## Chlamydomonas reinhardtii FAP56, Flagellar Associated Protein 56

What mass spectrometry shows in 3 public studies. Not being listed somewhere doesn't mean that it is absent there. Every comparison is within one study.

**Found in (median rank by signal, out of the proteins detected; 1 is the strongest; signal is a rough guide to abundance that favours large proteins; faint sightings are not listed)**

cultured cells; #2200 of 3500 (1 study)

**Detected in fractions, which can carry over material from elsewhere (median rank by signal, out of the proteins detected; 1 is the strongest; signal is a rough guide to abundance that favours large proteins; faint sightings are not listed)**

cilia; #88 of 940 (1 study)

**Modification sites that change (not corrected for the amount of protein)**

T57 phosphorylation (CHLRE_03g171900v5): high light for 24 h vs normal light [Chlamydomonas reinhardtii cells grown photoautotrophically in TP medium (strains CC-124, CC-125 and CC-4375 IFT46::YFP)]: 1.9x lower (n=12)